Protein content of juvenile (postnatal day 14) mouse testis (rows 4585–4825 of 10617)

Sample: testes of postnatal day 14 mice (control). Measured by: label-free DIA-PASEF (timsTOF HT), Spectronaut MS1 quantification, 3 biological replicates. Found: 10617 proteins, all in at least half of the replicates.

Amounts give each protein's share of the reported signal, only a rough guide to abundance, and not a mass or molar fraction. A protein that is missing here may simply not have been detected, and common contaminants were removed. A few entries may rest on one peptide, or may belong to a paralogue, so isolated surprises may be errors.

NADH dehydrogenase [ubiquinone] flavoprotein 3, mitochondrial (Ndufv3) [Q3U422]: 37 ppm; Guanine nucleotide-binding protein G(i) subunit alpha-1 (Gnai1) [B2RSH2]: 37 ppm; AT-rich interactive domain-containing protein 4A (Arid4a) [F8VPQ2]: 37 ppm; Ras-related GTP-binding protein C (Rragc) [Q99K70]: 37 ppm; Bifunctional peptidase and (3S)-lysyl hydroxylase Jmjd7 (Jmjd7) [P0C872]: 37 ppm; Double-strand-break repair protein rad21 homolog (Rad21) [Q61550]: 37 ppm; CCR4-NOT transcription complex subunit 10 (Cnot10) [Q8BH15]: 37 ppm; Integrator complex subunit 13 (IntS13) [Q8QZV7]: 37 ppm; Golgi SNAP receptor complex member 2 (Gosr2) [O35166]: 37 ppm; Acyl-coenzyme A thioesterase MBLAC2 (Mblac2) [Q8BL86]: 37 ppm; B-cell CLL/lymphoma 7 protein family member C (Bcl7c) [O08664]: 37 ppm; WW domain-binding protein 4 (Wbp4) [Q61048]: 37 ppm; Reactive oxygen species modulator 1 (Romo1) [P60603]: 37 ppm.
Pachytene checkpoint protein 2 homolog (Trip13) [Q3UA06]: 37 ppm; Protein tyrosine phosphatase type IVA 2 (Ptp4a2) [O70274]: 37 ppm; RNA polymerase-associated protein RTF1 homolog (Rtf1) [A2AQ19]: 37 ppm; Leucine-rich repeat-containing protein 1 (Lrrc1) [Q80VQ1]: 37 ppm; ATP-binding cassette sub-family D member 3 (Abcd3) [P55096]: 37 ppm; Immunoglobulin superfamily member 8 (Igsf8) [Q8R366]: 37 ppm; Gene model 773, (NCBI) (Gm773) [Q3TML4]: 37 ppm; Large ribosomal subunit protein bL19m (Mrpl19) [Q9D338]: 37 ppm; Protein Jade-3 (Jade3) [Q6IE82]: 37 ppm; G protein-coupled receptor kinase 6 (Grk6) [O70293]: 37 ppm; Protein transport protein Sec61 subunit alpha isoform 2 (Sec61a2) [Q9JLR1]: 37 ppm; Dihydroorotate dehydrogenase (quinone), mitochondrial (Dhodh) [O35435]: 37 ppm; Double-stranded RNA-binding protein Staufen homolog 2 (Stau2) [Q8CJ67]: 37 ppm.
Sushi domain-containing protein 6 (Susd6) [Q8BGE4]: 37 ppm; Smoothelin (Smtn) [Q921U8]: 37 ppm; Immunoglobulin heavy variable 1-62-2 (Ighv1-62-2) [A0A075B680]: 37 ppm; Alpha-1,3-mannosyl-glycoprotein 2-beta-N-acetylglucosaminyltransferase (Mgat1) [P27808]: 37 ppm; Lipid scramblase CLPTM1L (Clptm1l) [Q8BXA5]: 37 ppm; Protein LTV1 homolog (Ltv1) [Q6NSQ7]: 37 ppm; Histone acetyltransferase KAT8 (Kat8) [Q9D1P2]: 36 ppm; Large subunit GTPase 1 homolog (Lsg1) [Q3UM18]: 36 ppm; Growth arrest-specific protein 6 (Gas6) [Q61592]: 36 ppm; E3 ubiquitin-protein ligase TRIM34A (Trim34a) [Q99PP6]: 36 ppm; Receptor expression-enhancing protein 6 (Reep6) [Q9JM62]: 36 ppm; Doublesex- and mab-3-related transcription factor A1 (Dmrta1) [Q8CFG4]: 36 ppm; Queuine tRNA-ribosyltransferase catalytic subunit 1 (Qtrt1) [Q9JMA2]: 36 ppm.
Rho guanine nucleotide exchange factor 7 (Arhgef7) [Q9ES28]: 36 ppm; UPF0690 protein C1orf52 homolog (Q9CWU4): 36 ppm; Cytochrome P450 2S1 (Cyp2s1) [Q9DBX6]: 36 ppm; Mitochondrial fission factor (Mff) [Q6PCP5]: 36 ppm; TSC22 domain family protein 3 (Tsc22d3) [Q9Z2S7]: 36 ppm; Phosducin-like protein 2 (Pdcl2) [Q78Y63]: 36 ppm; Forkhead box protein K2 (Foxk2) [Q3UCQ1]: 36 ppm; Superkiller complex protein 3 (Skic3) [F8VPK0]: 36 ppm; NF-kappa-B-repressing factor (Nkrf) [A0A668KL68]: 36 ppm; HAUS augmin-like complex subunit 7 (Haus7) [Q8BKT8]: 36 ppm; Cell cycle checkpoint protein RAD1 (Rad1) [Q9QWZ1]: 36 ppm; Tyrosine-protein kinase (Jak1) [B1ASP2]: 36 ppm; Long-chain fatty acid transport protein 1 (Slc27a1) [Q60714]: 36 ppm.
Cyclic AMP-dependent transcription factor ATF-1 (Atf1) [P81269]: 36 ppm; Gamma-glutamyl hydrolase (Ggh) [Q9Z0L8]: 36 ppm; Filamin A-interacting protein 1-like (Filip1l) [Q6P6L0]: 36 ppm; E3 ubiquitin-protein ligase HACE1 (Hace1) [Q3U0D9]: 36 ppm; Protein N-lysine methyltransferase METTL21D (Vcpkmt) [Q8C436]: 36 ppm; Putative divalent cation/proton antiporter TMEM165 (Tmem165) [P52875]: 36 ppm; Thrombospondin-1 (Thbs1) [P35441]: 36 ppm; Proteasome assembly chaperone 3 (Psmg3) [Q9CZH3]: 36 ppm; Ribonuclease P protein subunit p30 (Rpp30) [O88796]: 36 ppm; Integrator complex subunit 9 (Ints9) [Q8K114]: 36 ppm; DMRT-like family C1a (Dmrtc1a) [B1AX33]: 36 ppm; Fidgetin-like protein 1 (Fignl1) [Q8BPY9]: 36 ppm; Receptor-type tyrosine-protein phosphatase C (Ptprc) [P06800]: 36 ppm.
Myotubularin (Mtm1) [Q9Z2C5]: 36 ppm; Alpha-(1,6)-fucosyltransferase (Fut8) [Q9WTS2]: 36 ppm; Coiled-coil domain-containing protein 40 (Ccdc40) [Q8BI79]: 36 ppm; Inhibitor of nuclear factor kappa-B kinase-interacting protein (Ikbip) [E9QMH7]: 36 ppm; UHRF1 (ICBP90)-binding protein 1 (Uhrf1bp1) [B2KF50]: 36 ppm; Beta-arrestin-1 (Arrb1) [Q8BWG8]: 36 ppm; MAGUK p55 subfamily member 7 (Mpp7) [G5E8S8]: 36 ppm; Septin-5 (Septin5) [Q9Z2Q6]: 36 ppm; RNA N(6)-adenosine-methyltransferase METTL16 (Mettl16) [Q9CQG2]: 36 ppm; Serine/threonine-protein kinase RIO3 (Riok3) [Q9DBU3]: 36 ppm; Ethanolamine kinase 2 (Etnk2) [A7MCT6]: 36 ppm; X-linked lymphocyte-regulated protein PM1 (Xlr) [P05531]: 36 ppm; Ankyrin-3 (Ank3) [S4R165]: 36 ppm.
Long-chain-fatty-acid--CoA ligase 4 (Acsl4) [Q9QUJ7]: 36 ppm; Lysosomal acid phosphatase (Acp2) [P24638]: 36 ppm; TIMELESS-interacting protein (Tipin) [Q91WA1]: 36 ppm; Rho guanine nucleotide exchange factor 40 (Arhgef40) [Q3UPH7]: 36 ppm; Abasic site processing protein HMCES (Hmces) [Q8R1M0]: 36 ppm; Plexin-D1 (Plxnd1) [Q3UH93]: 36 ppm; Ephrin type-B receptor 3 (Ephb3) [P54754]: 36 ppm; Dipeptidyl peptidase 1 (Ctsc) [P97821]: 36 ppm; Neurochondrin (Ncdn) [Q9Z0E0]: 36 ppm; Biogenesis of lysosome-related organelles complex 1 subunit 6 (Bloc1s6) [Q9R0C0]: 36 ppm; Biotinidase (Btd) [Q8CIF4]: 36 ppm; Transmembrane inner ear expressed protein (Tmie) [Q8K467]: 36 ppm; Regulator of G-protein signaling 3 (Rgs3) [Q9DC04]: 36 ppm.
Translation initiation factor eIF2B subunit alpha (Eif2b1) [Q99LC8]: 36 ppm; E3 ubiquitin-protein ligase TRIM71 (Trim71) [Q1PSW8]: 36 ppm; Sulfotransferase (Sult1a1) [E9QNL5]: 36 ppm; Chromatin target of PRMT1 protein (Chtop) [Q9CY57]: 36 ppm; Glutamate receptor-interacting protein 1 (Grip1) [Q6GQT7]: 36 ppm; Immunoglobulin heavy variable 9-1 (Ighv9-1) [A0A075B5S1]: 36 ppm; Breast cancer anti-estrogen resistance protein 1 (Bcar1) [Q61140]: 36 ppm; Delta(14)-sterol reductase LBR (Lbr) [Q3U9G9]: 36 ppm; Abl interactor 2 (Abi2) [P62484]: 36 ppm; Protein phosphatase PTC7 homolog (Pptc7) [Q6NVE9]: 36 ppm; Paired amphipathic helix protein Sin3b (Sin3b) [Q62141]: 36 ppm; Lysosomal thioesterase PPT2 (Ppt2) [O35448]: 36 ppm; Glycerol-3-phosphate acyltransferase 1, mitochondrial (Gpam) [Q61586]: 36 ppm.
Peptidyl-prolyl cis-trans isomerase F, mitochondrial (Ppif) [Q99KR7]: 36 ppm; Dynactin subunit 5 (Dctn5) [Q9QZB9]: 36 ppm; ATP-binding cassette sub-family F member 3 (Abcf3) [Q8K268]: 36 ppm; Coxsackievirus and adenovirus receptor homolog (Cxadr) [P97792]: 36 ppm; Replication termination factor 2 (Rtf2) [Q99K95]: 36 ppm; Histidine--tRNA ligase, mitochondrial (Hars2) [Q99KK9]: 36 ppm; Serine/threonine-protein kinase Nek4 (Nek4) [Q9Z1J2]: 36 ppm; Origin recognition complex subunit 4 (Orc4) [O88708]: 36 ppm; Pseudouridine-5'-phosphatase (Pudp) [Q9D5U5]: 36 ppm; COMM domain-containing protein 1 (Commd1) [Q8K4M5]: 36 ppm; Calcium-binding and coiled-coil domain-containing protein 1 (Calcoco1) [Q8CGU1]: 36 ppm; Ribosomal RNA small subunit methyltransferase NEP1 (Emg1) [O35130]: 36 ppm; Mesoderm induction early response protein 1 (Mier1) [Q5UAK0]: 36 ppm.
Bromodomain-containing protein 8 (Brd8) [Q8R3B7]: 36 ppm; Porimin (Tmem123) [Q91Z22]: 36 ppm; Adenylyltransferase and sulfurtransferase MOCS3 (Mocs3) [A2BDX3]: 35 ppm; UDP-glucose 6-dehydrogenase (Ugdh) [O70475]: 35 ppm; Epsin-3 (Epn3) [Q91W69]: 35 ppm; Cytosolic phospholipase A2 (Pla2g4a) [P47713]: 35 ppm; Small ribosomal subunit protein uS15m (Mrps15) [Q9DC71]: 35 ppm; NHS-like protein 1 (Nhsl1) [A0A140LIZ7]: 35 ppm; DNA polymerase delta catalytic subunit (Pold1) [P52431]: 35 ppm; RNA guanine-N7 methyltransferase activating subunit (Ramac) [Q9CQY2]: 35 ppm; 4'-phosphopantetheine phosphatase (Pank4) [Q80YV4]: 35 ppm; Pyrroline-5-carboxylate reductase 1, mitochondrial (Pycr1) [Q922W5]: 35 ppm; EEF1A lysine methyltransferase 2 (Eef1akmt2) [Q9D853]: 35 ppm.
AT-rich interactive domain-containing protein 3A (Arid3a) [Q62431]: 35 ppm; 5-cytosine rRNA methyltransferase NSUN4 (Nsun4) [Q9CZ57]: 35 ppm; WD repeat-containing protein 13 (Wdr13) [Q91V09]: 35 ppm; Notchless protein homolog 1 (Nle1) [Q8VEJ4]: 35 ppm; Disks large homolog 2 (Dlg2) [E9Q2L2]: 35 ppm; N-chimaerin (Chn1) [Q91V57]: 35 ppm; Sentrin-specific protease 6 (Senp6) [Q6P7W0]: 35 ppm; Sphingosine kinase 2 (Sphk2) [Q9JIA7]: 35 ppm; Dip2c protein (Dip2c) [B2RQ71]: 35 ppm; Signal peptidase complex catalytic subunit SEC11A (Sec11a) [Q9R0P6]: 35 ppm; Ribosomal protein S6 kinase delta-1 (Rps6kc1) [Q8BLK9]: 35 ppm; NADH dehydrogenase [ubiquinone] 1 beta subcomplex subunit 5, mitochondrial (Ndufb5) [Q9CQH3]: 35 ppm; ATP-dependent RNA helicase DDX25 (Ddx25) [Q9QY15]: 35 ppm.
Small ribosomal subunit protein bS1m (Mrps28) [Q9CY16]: 35 ppm; Bifunctional epoxide hydrolase 2 (Ephx2) [P34914]: 35 ppm; Protein 4.1 (Epb41) [P48193]: 35 ppm; Transforming growth factor beta regulator 1 (Tbrg1) [Q3UB74]: 35 ppm; Large ribosomal subunit protein mL52 (Mrpl52) [Q9D0Y8]: 35 ppm; Sulfhydryl oxidase 1 (Qsox1) [Q8BND5]: 35 ppm; Zinc finger protein 512B (Zfp512b) [B7ZCR6]: 35 ppm; STE20-related kinase adapter protein beta (Stradb) [Q8K4T3]: 35 ppm; MAP kinase-activating death domain protein (Madd) [A2AGQ2]: 35 ppm; Lysosomal phospholipase A and acyltransferase (Pla2g15) [Q8VEB4]: 35 ppm; Membrane-bound glycerophospholipid O-acyltransferase 2 (Mboat2) [Q8R3I2]: 35 ppm; WAP four-disulfide core domain 10 (Wfdc10) [Q3V2J9]: 35 ppm; Serine (or cysteine) peptidase inhibitor, clade A (alpha-1 antiproteinase, antitrypsin), member 16 (Serpina16) [D3Z660]: 35 ppm.
Calcium/calmodulin-dependent protein kinase type II subunit gamma (Camk2g) [Q923T9]: 35 ppm; RecQ-like DNA helicase BLM (Blm) [O88700]: 35 ppm; Desmoglein-2 (Dsg2) [O55111]: 35 ppm; Mediator of RNA polymerase II transcription subunit 17 (Med17) [Q8VCD5]: 35 ppm; Serine/threonine-protein kinase RIO2 (Riok2) [Q9CQS5]: 35 ppm; Tetratricopeptide repeat protein 21B (Ttc21b) [Q0HA38]: 35 ppm; THO complex subunit 5 homolog (Thoc5) [Q8BKT7]: 35 ppm; Neurofibromin (Nf1) [Q04690]: 35 ppm; Pantothenate kinase 1 (Pank1) [Q8K4K6]: 35 ppm; Scm-like with four MBT domains protein 2 (Sfmbt2) [Q5DTW2]: 35 ppm; Transcriptional regulator ATRX (Atrx) [Q61687]: 35 ppm; Spermine oxidase (Smox) [Q99K82]: 35 ppm; Pigment epithelium-derived factor (Serpinf1) [P97298]: 35 ppm.
Coiled-coil domain-containing protein 141 (Ccdc141) [E9Q8Q6]: 35 ppm; Dynein axonemal assembly factor 10 (Dnaaf10) [Q8BGF3]: 35 ppm; TBC1 domain family member 22A (Tbc1d22a) [Q8R5A6]: 35 ppm; Mid1-interacting protein 1 (Mid1ip1) [Q9CQ20]: 35 ppm; Endoplasmic reticulum lectin 1 (Erlec1) [Q8VEH8]: 35 ppm; 5'-AMP-activated protein kinase catalytic subunit alpha-1 (Prkaa1) [Q5EG47]: 35 ppm; Reproductive homeobox 2A (Rhox2a) [Q9D4Y3]: 35 ppm; Tryptophan--tRNA ligase, mitochondrial (Wars2) [Q9CYK1]: 35 ppm; Integrator complex subunit 4 (Ints4) [Q8CIM8]: 35 ppm; Ceramide synthase 6 (Cers6) [Q8C172]: 35 ppm; NPC intracellular cholesterol transporter 1 (Npc1) [O35604]: 35 ppm; Death domain-associated protein 6 (Daxx) [Q3UKR0]: 35 ppm; DDB1- and CUL4-associated factor 6 (Dcaf6) [Q9DC22]: 35 ppm.
Sentrin-specific protease 3 (Senp3) [Q9EP97]: 35 ppm; Sterol O-acyltransferase 1 (Soat1) [Q61263]: 35 ppm; Large ribosomal subunit protein mL46 (Mrpl46) [Q9EQI8]: 35 ppm; Integrator complex subunit 3 (Ints3) [Q7TPD0]: 35 ppm; Nucleoredoxin (Nxn) [P97346]: 35 ppm; Distal membrane-arm assembly complex protein 2 (Dmac2) [Q9D7K5]: 35 ppm; Coagulation factor VIII (F8) [Q06194]: 35 ppm; Epiplakin (Eppk1) [Q8R0W0]: 35 ppm; Citron Rho-interacting kinase (Cit) [D3YU89]: 35 ppm; tRNA-splicing endonuclease subunit Sen2 (Tsen2) [Q6P7W5]: 35 ppm; Guanosine-3',5'-bis(diphosphate) 3'-pyrophosphohydrolase MESH1 (Hddc3) [Q9D114]: 35 ppm; Putative RNA polymerase II subunit B1 CTD phosphatase Rpap2 (Rpap2) [Q8VC34]: 35 ppm; WD repeat-containing protein 70 (Wdr70) [G3X934]: 35 ppm.
Gametogenetin-binding protein 2 (Ggnbp2) [Q5SV77]: 35 ppm; Zinc finger protein-like 1 (Zfpl1) [Q9DB43]: 35 ppm; B-cell CLL/lymphoma 7 protein family member B (Bcl7b) [Q921K9]: 35 ppm; Threonine aspartase 1 (Tasp1) [Q8R1G1]: 35 ppm; Prenylated Rab acceptor protein 1 (Rabac1) [Q9Z0S9]: 35 ppm; Anaphase-promoting complex subunit 5 (Anapc5) [Q8BTZ4]: 35 ppm; UBX domain-containing protein 6 (Ubxn6) [Q99PL6]: 35 ppm; Protein Noxp20 (Fam114a1) [Q9D281]: 35 ppm; Probable leucine--tRNA ligase, mitochondrial (Lars2) [Q8VDC0]: 35 ppm; Protein kintoun (Dnaaf2) [Q8BPI1]: 35 ppm; GTP-binding protein (Ifi47) [Q61635]: 35 ppm; Glycerol-3-phosphate dehydrogenase, mitochondrial (Gpd2) [Q64521]: 35 ppm; Cytohesin-2 (Cyth2) [P63034]: 35 ppm.
Bromodomain and WD repeat-containing protein 3 (Brwd3) [A2AHJ4]: 35 ppm; Bifunctional 3'-5' exonuclease/ATP-dependent helicase WRN (Wrn) [O09053]: 34 ppm; Protein CASC3 (Casc3) [Q8K3W3]: 34 ppm; Kinectin (Ktn1) [F8VQC7]: 34 ppm; Carboxymethylenebutenolidase homolog (Cmbl) [Q8R1G2]: 34 ppm; Insulin-like growth factor 2 mRNA-binding protein 2 (Igf2bp2) [Q5SF07]: 34 ppm; Exocyst complex component 5 (Exoc5) [Q3TPX4]: 34 ppm; Annexin A13 (Anxa13) [Q99JG3]: 34 ppm; Cytoplasmic 60S subunit biogenesis factor ZNF622 (Znf622) [Q91VY9]: 34 ppm; Immunoglobulin kappa variable 8-19 (Igkv8-19) [A0A140T8M4]: 34 ppm; Nuclear pore complex protein Nup133 (Nup133) [Q8R0G9]: 34 ppm; phosphatidylinositol-3,4-bisphosphate 4-phosphatase (Inpp4a) [D3YUL8]: 34 ppm; Ribosome biogenesis protein NOP53 (Nop53) [Q8BK35]: 34 ppm.
Heme-binding protein 1 (Hebp1) [A0A140T8J4]: 34 ppm; Meiosis-specific with OB domain-containing protein (Meiob) [Q9D513]: 34 ppm; Sec24-related gene family, member D (S. cerevisiae) (Sec24d) [Q6NXL1]: 34 ppm; Inactive serine/threonine-protein kinase TEX14 (Tex14) [Q7M6U3]: 34 ppm; CDP-diacylglycerol--inositol 3-phosphatidyltransferase (Cdipt) [Q8VDP6]: 34 ppm; Platelet-derived growth factor receptor beta (Pdgfrb) [P05622]: 34 ppm; Nuclear pore membrane glycoprotein 210-like (Nup210l) [Q9D2F7]: 34 ppm; Atrial natriuretic peptide receptor 1 (Npr1) [P18293]: 34 ppm; Son of sevenless homolog 2 (Sos2) [Q02384]: 34 ppm; Ataxin-7-like protein 3B (Atxn7l3b) [Q3UD01]: 34 ppm; BolA-like protein 1 (Bola1) [Q9D8S9]: 34 ppm; Serine/threonine-protein kinase SIK3 (Sik3) [Q6P4S6]: 34 ppm; NADH dehydrogenase [ubiquinone] 1 beta subcomplex subunit 4 (Ndufb4) [Q9CQC7]: 34 ppm.
MICOS complex subunit Mic26 (Apoo) [Q9DCZ4]: 34 ppm; Thrombomodulin (Thbd) [P15306]: 34 ppm; WASH complex subunit 3 (Washc3) [Q9CR27]: 34 ppm; Neutral cholesterol ester hydrolase 1 (Nceh1) [Q8BLF1]: 34 ppm; BRCA1-A complex subunit Abraxas 1 (Abraxas1) [Q8BPZ8]: 34 ppm; 1-acyl-sn-glycerol-3-phosphate acyltransferase delta (Agpat4) [Q8K4X7]: 34 ppm; Ribose-phosphate pyrophosphokinase 2 (Prps2) [Q9CS42]: 34 ppm.